**Os12g0225200 – Os12g0225200 protein in Oryza sativa**

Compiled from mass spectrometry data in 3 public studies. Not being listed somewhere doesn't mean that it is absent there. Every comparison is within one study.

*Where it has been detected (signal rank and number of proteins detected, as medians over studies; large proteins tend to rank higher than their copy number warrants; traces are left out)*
* seed	rank 2600 of 6000 (1 study)
* leaf	rank 3500 of 7500 (3 studies, 3200 to 3900)

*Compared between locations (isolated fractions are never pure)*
* Oryza sativa | seed vs leaf | 1.6-fold higher (n=3)